Cell envelope compared with cytoplasm in Corynebacterium diphtheriae grown under low iron

Toxigenic Corynebacterium diphtheriae strain 1737 was grown to log phase in a defined, iron-poor medium. The sonicated cells were then separated by high-speed centrifugation into a washed envelope pellet and a soluble cytoplasmic fraction. Both fractions came from the same cultures, so the comparison shows where each protein partitions rather than any change in its expression.

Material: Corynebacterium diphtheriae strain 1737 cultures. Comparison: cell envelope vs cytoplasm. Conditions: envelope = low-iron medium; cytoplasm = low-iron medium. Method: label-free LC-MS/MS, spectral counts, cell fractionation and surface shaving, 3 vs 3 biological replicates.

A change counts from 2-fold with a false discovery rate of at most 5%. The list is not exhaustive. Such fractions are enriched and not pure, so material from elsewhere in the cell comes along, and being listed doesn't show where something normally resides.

Of 1357 proteins tested, 139 were higher and 179 lower in “envelope” than in “cytoplasm”.

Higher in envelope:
symbol	accession	description	factor	replicates agreeing
DIP2286	Q6NEI8	Putative cation-transporting P-type ATPase	21×	3/3
secA2	Q6NHD5	Protein translocase subunit SecA 2	17×	3/3
DIP0512	Q6NJA0	Putative oligopeptide transport system ATP-binding protein	12×	3/3
hflX	Q6NGR9	GTPase HflX	12×	3/3
DIP0410	Q6NJJ1	Putative phosphoglycerate mutase	12×	3/3
DIP2314	Q6NEG0	Site-specific DNA-methyltransferase (adenine-specific)	11×	3/3
DIP1305	Q6NH40	Oxppcycle protein OpcA	10×	3/3
arc	Q6NH92	AAA ATPase forming ring-shaped complexes	9.5×	3/3
DIP0570	Q6NJ43	Uncharacterized transporter DIP0570	9.5×	3/3
mfd	Q6NI67	Transcription-repair-coupling factor	8.8×	3/3
aroC	Q6NH02	Chorismate synthase	8×	3/3
lipA	P61194	Lipoyl synthase	7.9×	3/3
ligA	Q6NHQ4	DNA ligase	7.7×	3/3
DIP1632	Q6NG95	Putative membrane protein	7.4×	3/3
DIP0885	Q6NI92	Putative hydrolase	7.1×	3/3
DIP2211	Q6NEQ6	Type I-E CRISPR-associated protein Cse1/CasA	7×	3/3
DIP0075	Q6NKF5	ApeA_NTD1 domain-containing protein	7×	3/3
DIP0170	Q6NK67	Putative membrane protein	6.9×	3/3
pafA	Q6NH95	Pup--protein ligase	6.8×	3/3
murB	P61434	UDP-N-acetylenolpyruvoylglucosamine reductase	6.8×	3/3
DIP1312	Q6NH33	Putative gluconeogenesis factor	6.4×	3/3
DIP1573	Q6NGF2	Putative DNA polymerase III epsilon subunit	6.3×	3/3
DIP2080	Q6NF20	Hydroxyacid dehydrogenase	6.3×	3/3
uppS1	P60480	Isoprenyl transferase 1	6.3×	3/3
DIP2279	Q6NEJ4	Putative ABC transport system, ATP-binding subunit	6.3×	3/3
lysS	Q6NEX1	Lysine--tRNA ligase	6.2×	3/3
DIP0689	Q6NIS7	Mannose-6-phosphate isomerase	6.2×	3/3
DIP0061	Q6NKG6	Putative cation-transporting ATPase	6.1×	3/3
DIP0543	Q6NJ69	Putative sialidase	6×	3/3
lysA	Q6NHU5	Diaminopimelate decarboxylase	5.9×	3/3
DIP2272	Q6NEK1	Possible sortase-like protein	5.9×	3/3
DIP0586	Q6NJ27	Putative siderophore biosynthesis related protein	5.8×	3/3
cstA	Q6NJE6	Response regulator	5.7×	3/3
prfC	Q6NI83	Peptide chain release factor 3	5.7×	3/3
relA	Q6NGY1	GTP pyrophosphokinase	5.7×	3/3
DIP1991	Q6NFA3	Putative membrane protein	5.4×	3/3
DIP1672	Q6NG59	CHAD domain-containing protein	5.2×	3/3
DIP0877	Q6NIA0	Putative ABC transport system ATP-binding protein	4.8×	3/3
pccB2	Q6NIV6	Propionyl-CoA carboxylase beta chain 2	4.7×	3/3
gyrB	Q6NKL3	DNA gyrase subunit B	4.5×	3/3
ilvA	Q3V7T6	L-threonine dehydratase	4.4×	3/3
uvrB	Q6NHI3	UvrABC system protein B	4.4×	3/3
DIP2250	Q6NEM2	Putative membrane protein	4.3×	3/3
DIP1539	Q6NGH8	Uncharacterized protein	4.2×	3/3
DIP0703	Q6NIR4	Putative oxidoreductase	4.2×	3/3
DIP1408	Q6NGU2	Helicase ATP-binding domain-containing protein	4.2×	3/3
uvrA	Q6NHH8	UvrABC system protein A	4.1×	3/3
DIP1936	Q6NFF5	Putative two component system response regulator protein	4×	3/3
DIP0886	Q6NI91	Uncharacterized protein	4×	3/3
DIP1398	Q6NGV2	Uncharacterized RNA methyltransferase DIP1398	3.9×	3/3
nadK	Q6NHF7	NAD kinase	3.9×	3/3
pccB	Q6NES9	Propionyl-CoA carboxylase complex B subunit	3.9×	3/3
cobT	Q6NG93	Nicotinate-nucleotide--dimethylbenzimidazole phosphoribosyltransferase	3.8×	3/3
aroB	Q6NH04	3-dehydroquinate synthase	3.8×	3/3
cas9	Q6NKI3	CRISPR-associated endonuclease Cas9	3.7×	3/3
rplU	Q6NFV5	Large ribosomal subunit protein bL21	3.7×	3/3
DIP1031	Q6NHU9	Putative iron-sulfur protein	3.7×	3/3
DIP1889	Q6NFJ9	Putative transcriptional regulator	3.7×	3/3
DIP1102	Q6NHN0	DUF262 domain-containing protein	3.6×	3/3
DIP1926	Q6NFG5	Putative prolyl oligopeptidase	3.6×	3/3
DIP2125	Q6NEY4	Putative ABC transport system, ATP-binding subunit	3.5×	3/3
glnA2	Q6NG60	Glutamine synthetase	3.5×	3/3
DIP2313	Q6NEG1	Putative type I restriction/modification system DNA specificity protein	3.5×	3/3
DIP0959	Q6NI20	Putative peptide ABC transport system ATP-binding protein	3.4×	3/3
DIP0161	Q6NK76	Putative oxidoreductase	3.1×	3/3
DIP0639	Q6NIX7	Primosomal protein	3×	3/3
HtaB	Q6NIY7	Membrane protein	3×	3/3
murD	Q6NGC6	UDP-N-acetylmuramoylalanine--D-glutamate ligase	3×	3/3
qcrA	Q6NGA2	Cytochrome bc1 complex Rieske iron-sulfur subunit	2.7×	3/3
murF	Q6NGC4	UDP-N-acetylmuramoyl-tripeptide--D-alanyl-D-alanine ligase	2.7×	3/3
DIP1858	Q6NFM9	Nicotinate phosphoribosyltransferase	2.7×	3/3
qcrB	Q6NGA3	Cytochrome bc1 complex cytochrome b subunit	2.7×	3/3
DIP2171	Q6NEU4	Putative exported protein	2.7×	3/3
DIP1615	Q6NGB2	Non-specific serine/threonine protein kinase	2.6×	3/3
argG	P61521	Argininosuccinate synthase	2.6×	3/3
DIP1356	Q6NGZ1	Putative membrane protein	2.5×	3/3
DIP0513	Q6NJ99	Putative oligopeptide transport system (Integral membrane and ATP-binding proteins)	2.5×	3/3
glgX	Q6NGF3	Glycogen operon protein	2.5×	3/3
DIP0762	Q6NIK7	Methyltransferase type 11 domain-containing protein	2.5×	3/3
topA	Q6NJR6	DNA topoisomerase 1	2.4×	3/3
tkt	Q6NH43	Transketolase	2.4×	3/3
rplW	Q6NJD2	Large ribosomal subunit protein uL23	2.4×	3/3
pheT	Q6NHH1	Phenylalanine--tRNA ligase beta subunit	2.3×	3/3
rplC	P60453	Large ribosomal subunit protein uL3	2.3×	3/3
rpsD	Q6NJ64	Small ribosomal subunit protein uS4	2.3×	3/3
ribA	Q6NH28	Riboflavin biosynthesis protein RibBA	2.3×	3/3
DIP1494	Q6NGL7	Putative glutathione reductase	2.3×	3/3
ettA	Q6NFT3	Energy-dependent translational throttle protein EttA	2.2×	3/3
tgt	Q6NJZ0	Queuine tRNA-ribosyltransferase	2.2×	3/3
bipA	Q6NI11	50S ribosomal subunit assembly factor BipA	2.1×	3/3
DIP2189	Q6NES8	Putative polyketide synthase	2.1×	3/3
secA1	Q6NIR8	Protein translocase subunit SecA 1	2.1×	3/3
gyrA	Q6NKK9	DNA gyrase subunit A	2×	3/3
DIP2130	Q6NEX9	Putative phosphoribosylformylglycinamidine synthase	2×	3/3

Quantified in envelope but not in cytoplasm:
gene name	protein id	protein name	replicates detected
DIP2312	Q6NEG2	Type I restriction enzyme endonuclease subunit	3/3
polA	Q6NHJ1	DNA polymerase I	3/3
DIP0717	Q6NIQ1	Putative ATP-dependent RNA helicase	3/3
trhO	Q6NEH3	tRNA uridine(34) hydroxylase	3/3
DIP2160	Q6NEV5	Modular polyketide synthase	3/3
uvrA2	Q6NF67	Putative excinuclease ABC subunit A2	3/3
DIP1743	Q6NFZ2	Putative ABC transport system ATP-binding protein	3/3
pcrA	Q6NIE2	ATP-dependent DNA helicase	3/3
menC	Q6NJH9	o-succinylbenzoate synthase	3/3
DIP1289	Q6NH57	Putative ABC transport system ATP-binding protein	3/3
DIP1461	Q6NGP7	Putative cell division protein	3/3
dnaE	Q6NGE6	DNA-directed DNA polymerase	3/3
DIP0506	Q6NJA3	Molybdopterin molybdenumtransferase	3/3
DIP1247	Q6NH93	Proteasome accessory factor PafA2	3/3
whiA	Q6NH34	Probable cell division protein WhiA	3/3
DIP1212	Q6NHC6	Putative RNA helicase	3/3
DIP2098	Q6NF11	Putative secreted protein	3/3
DIP1489	Q6NGM0	Putative cobalamin adenosyltransferase	3/3
DIP1423	Q6NGT0	Putative ATP-dependent helicase	3/3
DIP1678	Q6NG55	RNase H type-1 domain-containing protein	3/3
DIP1211	Q6NHC7	Putative membrane protein	3/3
DIP1239	Q6NHA1	Putative helicase	3/3
DIP0153	Q6NK84	Mak_N_cap domain-containing protein	3/3
DIP1076	Q6NHQ5	Putative DNA polymerase	3/3
cobK	Q6NHA6	Precorrin-6X reductase	3/3
DIP0405	Q6NJJ6	Putative cation transport protein	3/3
ripA	Q6NI56	HTH-type transcriptional regulator RipA	3/3
lpqB	Q6NIS1	Lipoprotein LpqB	3/3
leuA	Q6NJX5	2-isopropylmalate synthase	3/3
DIP0722	Q6NIP6	DNA helicase	3/3
DIP0804	Q6NIH1	ResIII domain-containing protein	3/3
DIP1773	Q6NFW3	Phosphoglycerate mutase family protein	3/3
glnE	Q6NG61	Bifunctional glutamine synthetase adenylyltransferase/adenylyl-removing enzyme	3/3
DIP2176	Q6NET9	Putative integral membrane protein	3/3
DIP1528	Q6NGI7	Putative transcriptional accessory protein	3/3
DIP0113	Q6NKC0	Putative riboflavin biosynthesis protein	3/3
DIP0855	Q6NIC2	Histidine kinase	3/3
DIP1799	Q6NFT7	Putative mechanosensitive ion channel protein	3/3
hemA	Q6NJK1	Glutamyl-tRNA reductase	3/3
ruvB	P61530	Holliday junction branch migration complex subunit RuvB	3/3
DIP1812	Q6NFS4	Putative short chain dehydrogenase	3/3
DIP1969	Q6NFC5	Putative LacI-family transcriptional regulator	3/3
mshD	Q6NFH9	Mycothiol acetyltransferase	3/3
recN	Q6NHF6	DNA repair protein RecN	3/3
DIP0402	Q6NJJ9	Putative uroporphyrin-III C-methyltransferase	3/3

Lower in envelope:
symbol	accession	description	factor	replicates agreeing
DIP0006	Q6NKL2	Uncharacterized protein	35×	3/3
gdh	Q6NGH0	Glutamate dehydrogenase	32×	3/3
glnA1	Q6NG84	Glutamine synthetase	29×	3/3
ppa	Q6NF88	Inorganic pyrophosphatase	29×	3/3
rplL	Q6NJG5	Large ribosomal subunit protein bL12	28×	3/3
DIP1445	Q6NGR3	DUF349 domain-containing protein	27×	3/3
DIP0511	Q6NJA1	Putative lysine biosynthesis protein	27×	3/3
DIP2284	Q6NEJ0	Putative thioredoxin	19×	3/3
DIP0786	Q6NII9	Peptidyl-prolyl cis-trans isomerase	18×	3/3
DIP0260	Q6NJY1	Nucleoid-associated protein DIP0260	17×	3/3
DIP0823	Q6NIF4	Glutaredoxin domain-containing protein	15×	3/3
ahpD	Q6NGT4	Alkyl hydroperoxide reductase AhpD	15×	3/3
gap	Q6NH35	Glyceraldehyde-3-phosphate dehydrogenase	13×	3/3
DIP2010	Q6NF84	Putative surface-anchored membrane protein	13×	3/3
pyrB	Q6NH13	Aspartate carbamoyltransferase catalytic subunit	12×	3/3
DIP0821	Q6NIF6	Uncharacterized protein	11×	3/3
prsA	Q6NI75	Ribose-phosphate pyrophosphokinase	10×	3/3
tsf	P61332	Elongation factor Ts	10×	3/3
DIP2336	Q6NED9	Phosphoenolpyruvate--glycerone phosphotransferase	9.7×	3/3
deoC	Q6NJX0	Deoxyribose-phosphate aldolase	9.3×	3/3
DIP0878	Q6NI99	ABM domain-containing protein	8.9×	3/3
glnB	Q6NGI0	Nitrogen regulatory protein	8.4×	3/3
DIP2266	Q6NEK7	Lsr2 family protein	8.3×	3/3
rimM	Q6NGI4	Ribosome maturation factor RimM	8.1×	3/3
infA	P61685	Translation initiation factor IF-1	7.9×	3/3
rpmC	Q6NJC7	Large ribosomal subunit protein uL29	7.8×	3/3
DIP1064	Q6NHR7	Putative thioredoxin-like protein	7.7×	3/3
DIP0106	Q6NKC6	Biotin synthase auxiliary protein	7.7×	3/3
DIP1679	Q6NG54	zf-RING_7 domain-containing protein	7.5×	3/3
DIP1435	Q6NGS3	Putative carbohydrate carrier protein (PTS system)	7.5×	3/3
DIP2062	Q6NF39	Putative surface anchored protein	7.4×	3/3
dirA	Q6NGT3	Alkyl hydroperoxide reductase C	7.4×	3/3
DIP0653	Q6NIW3	DUF3151 domain-containing protein	7.4×	3/3
odhI	Q6NHD4	Oxoglutarate dehydrogenase inhibitor	7.3×	3/3
DIP2334	Q6NEE1	Putative dihydroxyacetone kinase sununit	7.1×	3/3
DIP1057	Q6NHS4	Putative methylmalonyl-CoA epimerase	7×	3/3
rpmD	Q6NJ84	Large ribosomal subunit protein uL30	6.9×	3/3
frr	P61303	Ribosome-recycling factor	6.9×	3/3
gpmA	Q6NJL2	2,3-bisphosphoglycerate-dependent phosphoglycerate mutase	6.9×	3/3
rpsS	Q6NJD1	Small ribosomal subunit protein uS19	6.8×	3/3
DIP1621	Q6NGA6	Putative secreted protein	6.7×	3/3
DIP1961	Q6NFD3	Uncharacterized protein	6.6×	3/3
DIP1394	Q6NGV6	Coproheme decarboxylase	6.6×	3/3
DIP1974	Q6NFC0	Putative CarD-like transcriptional factor	6.5×	3/3
DIP2303	Q6NEH1	Putative DNA protection during starvation protein	6.5×	3/3
DIP0466	Q6NJD9	Uncharacterized protein	6.4×	3/3
DIP0619	Q6NIZ7	Diphtheria toxin repressor	6.4×	3/3
groES	Q6NJ38	Co-chaperonin GroES	6.1×	3/3
DIP0983	Q6NHZ7	Cytokinin riboside 5'-monophosphate phosphoribohydrolase	6×	3/3
grpE	Q6NEZ0	Protein GrpE	5.9×	3/3
rplX	P60739	Large ribosomal subunit protein uL24	5.9×	3/3
tpx	Q6NGY6	Thiol peroxidase	5.8×	3/3
rplQ	Q6NJ62	Large ribosomal subunit protein bL17	5.8×	3/3
eno	Q6NI61	Enolase	5.8×	3/3
DIP1797	Q6NFT9	DSBA domain-containing protein	5.8×	3/3
DIP1287	Q6NH59	UPF0210 protein DIP1287	5.7×	3/3
DIP2032	Q6NF66	Putative protease	5.7×	3/3
rpsO	Q6NGP0	Small ribosomal subunit protein uS15	5.7×	3/3
hpt	Q6NF91	Hypoxanthine phosphoribosyltransferase	5.7×	3/3
DIP2093	Q6NF16	Putative Sdr-family related adhesin	5.6×	3/3
ag84	Q6NGD6	Cell wall synthesis protein Wag31	5.5×	3/3
DIP0719	Q6NIP9	DUF3107 domain-containing protein	5.5×	3/3
DIP1686	Q6NG47	DUF3052 domain-containing protein	5.4×	3/3
argR	Q6NHG5	Arginine repressor	5.4×	3/3
DIP0856	Q6NIC1	Putative serine protease	5.3×	3/3
DIP2007	Q6NF87	Rhodanese domain-containing protein	5.2×	3/3
cspB	Q6NIJ9	Cold shock protein B	5×	3/3
DIP0383	Q6NJL7	DUF2505 domain-containing protein	5×	3/3
DIP1796	Q6NFU0	Putative ribose/galactose isomerase	4.8×	3/3
greA	Q6NI53	Transcription elongation factor GreA	4.8×	3/3
DIP1614	Q6NGB3	Rv2175c_C domain-containing protein	4.7×	3/3
DIP2285	Q6NEI9	Putative cation transport protein	4.6×	3/3
DIP1455	Q6NGQ3	PspA/IM30 family protein	4.6×	3/3
DIP1925	Q6NFG6	Glutathione peroxidase	4.6×	3/3
purE	Q6NIV2	N5-carboxyaminoimidazole ribonucleotide mutase	4.6×	3/3
DIP0483	Q6NJC5	Putative secreted protein	4.5×	3/3
DIP0711	Q6NIQ6	DUF4288 domain-containing protein	4.5×	3/3
DIP0881	Q6NI96	Secreted protein	4.4×	3/3
DIP1459	Q6NGP9	YCII domain-containing protein	4.4×	3/3
DIP2298	Q6NEH6	Putative oxidoreductase	4.4×	3/3
DIP2242	Q6NEN0	Septum_form domain-containing protein	4.3×	3/3
csd	Q6NH54	Cysteine desulfurase	4.3×	3/3
DIP1155	Q6NHI2	Putative stress related protein	4.3×	3/3
ribH	P61721	6,7-dimethyl-8-ribityllumazine synthase	4.3×	3/3
DIP0301	Q6NJU2	YjgF_endoribonc domain-containing protein	4.3×	3/3
rpmE2	Q6NIC5	Large ribosomal subunit protein bL31B	4.2×	3/3
DIP1291	Q6NH55	Putative nitrogen fixation protein NifU-related protein	4.2×	3/3
bcp	Q6NFP4	Bacterioferritin comigratory protein	4.2×	3/3
DIP0372	Q6NJM6	Putative succinate dehydrogenase iron-sulfur protein	4×	3/3
etfA	Q6NHR0	Electron transfer flavoprotein alpha-subunit	4×	3/3
DIP0235	Q6NK05	Putative fimbrial subunit	4×	3/3
tig	Q6NFU3	Trigger factor	4×	3/3
sseA	Q6NIW6	Sulfurtransferase	4×	3/3
rpsR	Q6NIC9	Small ribosomal subunit protein bS18	4×	3/3
DIP1631	Q6NG96	Fe-S_biosyn domain-containing protein	3.8×	3/3
argF	Q6NHG6	Ornithine carbamoyltransferase	3.7×	3/3
DIP0783	Q6NIJ2	DUF3071 domain-containing protein	3.7×	3/3
dut	P61907	Deoxyuridine 5'-triphosphate nucleotidohydrolase	3.7×	3/3
DIP1390	Q6NGW0	Putative secreted protein	3.7×	3/3
DIP0581	Q6NJ32	IMPDH domain-containing protein	3.7×	3/3
cspA	Q6NJS3	Cold-shock protein	3.6×	3/3
DIP1915	Q6NFH6	Ferric nitrobindin-like protein	3.6×	3/3
DIP0177	Q6NK60	Putative quinone oxidoreductase	3.4×	3/3
rpmA	Q6NFV6	Large ribosomal subunit protein bL27	3.4×	3/3
clpP2	Q6NFU4	ATP-dependent Clp protease proteolytic subunit 2	3.4×	3/3
DIP0833	Q6NIE4	Putative succinate-semialdehyde dehydrogenase	3.4×	3/3
ppiA	Q6NKJ3	Peptidyl-prolyl cis-trans isomerase	3.4×	3/3
arsC	Q6NI14	Arsenate reductase	3.3×	3/3
rpsI	Q6NJ51	30S ribosomal protein S9	3.2×	3/3
infC	Q6NHH7	Translation initiation factor IF-3	3.1×	3/3
narH	Q6NJB0	Nitrate reductase beta chain	3.1×	3/3
DIP1030	Q6NHV0	LUD_dom domain-containing protein	3.1×	3/3
DIP1546	Q6NGH1	DivIVA domain-containing protein	3.1×	3/3
DIP1890	Q6NFJ8	Cysteine synthase	3.1×	3/3
menB	Q6NJI0	1,4-dihydroxy-2-naphthoyl-CoA synthase	3.1×	3/3
DIP0519	Q6NJ93	N-acylglucosamine-6-phosphate 2-epimerase	3.1×	3/3
DIP1984	Q6NFB0	Septicolysin	3×	3/3
DIP2037	Q6NF63	Putative peptidase	3×	3/3
ackA	Q6NF47	Acetate kinase	3×	3/3
gnd	Q6NHC5	6-phosphogluconate dehydrogenase, decarboxylating	2.9×	3/3
hemB	Q6NJJ8	Delta-aminolevulinic acid dehydratase	2.9×	3/3
rplJ	Q6NJG6	Large ribosomal subunit protein uL10	2.9×	3/3
DIP0371	Q6NJM7	Putative succinate dehydrogenase	2.9×	3/3
rplK	P60101	Large ribosomal subunit protein uL11	2.9×	3/3
gmk	P60550	Guanylate kinase	2.8×	3/3
rbfA	Q6NGN3	Ribosome-binding factor A	2.8×	3/3
DIP0630	Q6NIY6	Putative methionine biosynthesis-related protein	2.8×	3/3
lpd	Q6NJN0	Dihydrolipoyl dehydrogenase	2.8×	3/3
pyrC	Q6NH14	Dihydroorotase	2.7×	3/3
guaB	Q6NJ33	Inosine-5'-monophosphate dehydrogenase	2.7×	3/3
atpD	Q6NHS9	ATP synthase subunit beta	2.7×	3/3
rpmG	Q6NIC7	Large ribosomal subunit protein bL33	2.7×	3/3
DIP0115	Q6NKB8	Inos-1-P_synth domain-containing protein	2.6×	3/3
rpsF	Q6NEI3	Small ribosomal subunit protein bS6	2.6×	3/3
hpf	Q6NIR9	Ribosome hibernation promoting factor	2.6×	3/3
infB	Q6NGN2	Translation initiation factor IF-2	2.5×	3/3
narG	Q6NJA9	Nitrate reductase (quinone)	2.5×	3/3
atpH	Q6NHT2	ATP synthase subunit delta	2.4×	3/3
pdhC	Q6NG88	Dihydrolipoamide acetyltransferase component of pyruvate dehydrogenase complex	2.4×	3/3
mdh	P61974	Malate dehydrogenase	2.3×	3/3
adk	Q6NJ71	Adenylate kinase	2.3×	3/3
rpoA	Q6NJ63	DNA-directed RNA polymerase subunit alpha	2.2×	3/3
pccB1	Q6NIV8	Propionyl CoA carboxylase beta chain 1	2.2×	3/3
groEL2	Q6NF74	Chaperonin GroEL 2	2×	3/3
DIP2036	Q6NF64	Putative membrane protein	2×	3/3

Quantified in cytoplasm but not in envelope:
gene name	accession	protein	replicates detected
cat	Q6NJW2	Catalase	3/3
mihF	Q6NH18	Integration host factor	3/3
ndk	Q6NFV3	Nucleoside diphosphate kinase	3/3
DIP2282	Q6NEJ1	PspA/IM30 family protein	3/3
DIP0761	Q6NIK8	Cupin type-2 domain-containing protein	3/3
mshB	Q6NI09	1D-myo-inositol 2-acetamido-2-deoxy-alpha-D-glucopyranoside deacetylase	3/3
DIP0822	Q6NIF5	Putative cobalamin synthesis related protein	3/3
DIP0103	Q6NKC9	Antitoxin	3/3
DIP0297	Q6NJU6	Glutamyl-tRNA amidotransferase	3/3
DIP1660	Q6NG70	UPF0337 protein DIP1660	3/3
fdxA	Q6NI07	Ferredoxin	3/3
sodA	P42821	Superoxide dismutase [Mn]	3/3
DIP1744	Q6NFZ1	Putative prolyl aminopeptidase	3/3
DIP1866	Q6NFM1	Ferritin	3/3
DIP1918	Q6NFH3	DUF3073 domain-containing protein	3/3
folE	Q6NF93	GTP cyclohydrolase 1	3/3
DIP0385	Q6NJL6	bPH_1 domain-containing protein	3/3
DIP1402	Q6NGU8	DUF4193 domain-containing protein	3/3
DIP1794	Q6NFU2	Uncharacterized protein	3/3
rbpA	Q6NHB5	RNA polymerase-binding protein RbpA	3/3
DIP0278	Q6NJW5	Putative surface-anchored membrane protein	3/3
DIP0149	Q6NK88	Uncharacterized protein	3/3
DIP1409	Q6NGU1	DUF3039 domain-containing protein	3/3
gatC	Q6NHQ2	Aspartyl/glutamyl-tRNA(Asn/Gln) amidotransferase subunit C	3/3
DIP0774	Q6NIK1	Uncharacterized protein	3/3
DIP0451	Q6NJF2	Uncharacterized protein	3/3
DIP1768	Q6NFW8	Uncharacterized protein	3/3
DIP1058	Q6NHS3	Thiamine_BP domain-containing protein	3/3
DIP1958	Q6NFD6	Putative DNA-binding protein	3/3
DIP2069	Q6NF32	Putative secreted protein	3/3
DIP0657	Q6NIV9	Acyl-CoA carboxylase subunit epsilon	3/3
DIP2226	Q6NEP2	Probable surface-anchored fimbrial subunit	3/3
hisE	P60535	Phosphoribosyl-ATP pyrophosphatase	3/3
DIP0933	Q6NI46	Uncharacterized protein	3/3

Proteins enriched in the envelope include P-type cation ATPases, ABC transporter ATPases, the accessory translocase SecA2 and membrane proteins. Many large DNA-associated enzymes, such as DNA polymerases, gyrase B and the repair factor Mfd, are also enriched there, probably because the nucleoid and large complexes sediment with membranes. Proteins enriched in the cytoplasm are mostly small soluble enzymes and redox proteins, including catalase, superoxide dismutase, thioredoxins and the glutamine synthetase GlnA1.